## LDBPK_360990 (40S ribosomal protein S18, putative), Leishmania donovani [E9BTF9]

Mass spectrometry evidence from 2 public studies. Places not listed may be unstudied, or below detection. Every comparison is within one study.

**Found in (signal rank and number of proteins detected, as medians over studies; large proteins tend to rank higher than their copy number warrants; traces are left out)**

• cultured cells	no. 46 of 5800 (2 studies, 39 to 53)
• axenic amastigotes	no. 330 of 2500 (1 study)

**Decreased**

• 48 h putrescine starvation vs putrescine-supplemented 0 h — Leishmania donovani ornithine decarboxylase deletion (del-odc) promastigotes — 1.9× (n=3)